# PCOLCE, Procollagen C-endopeptidase enhancer, Bos taurus [Q2HJB6]

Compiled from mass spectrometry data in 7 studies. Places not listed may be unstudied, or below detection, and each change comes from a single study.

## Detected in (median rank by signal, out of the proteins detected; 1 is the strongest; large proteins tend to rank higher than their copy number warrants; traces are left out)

* rumen epithelium  no. 1100 of 3000 (1 study)
* vitreous humor  no. 730 of 1200 (1 study)
* corpus luteum  no. 1200 of 1700 (1 study)
* myoblasts  no. 3300 of 4800 (1 study)

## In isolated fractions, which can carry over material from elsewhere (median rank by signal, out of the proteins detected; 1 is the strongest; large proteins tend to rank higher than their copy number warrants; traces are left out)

* bone, guanidine HCl extract  no. 36 of 620 (1 study)
* bone, hydroxylamine extract  no. 45 of 410 (1 study)
* bone, hydroxylamine extract of residue  no. 52 of 290 (1 study)
* articular cartilage, culture medium  no. 72 of 470 (1 study)

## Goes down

* TNFα/IL-6/sIL-6R cytokines vs untreated — culture medium of knee articular cartilage explants from 1-2-week-old calves — 2.3-fold (n=3)
* dexamethasone vs untreated — culture medium of knee articular cartilage explants from 1-2-week-old calves — 1.5-fold (n=3)

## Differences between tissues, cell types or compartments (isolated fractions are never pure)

* endometrium vs oviduct — Bos taurus decellularized extracellular matrix — 1.5-fold higher (n=10)